## Ro60, Y RNA binding protein (RO60), Chlorocebus sabaeus

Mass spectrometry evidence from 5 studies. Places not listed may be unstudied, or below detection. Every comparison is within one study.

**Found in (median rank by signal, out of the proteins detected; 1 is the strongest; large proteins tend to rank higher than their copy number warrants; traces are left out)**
Vero E6 cells (Chlorocebus sabaeus with Severe acute respiratory syndrome coronavirus 2): rank 1100 of 4300 (4 studies, 660 to 2500)
COS-7 cells: rank 1700 of 7900 (1 study)
Vero E6 cells: rank 2100 of 5100 (2 studies, 1600 to 2500)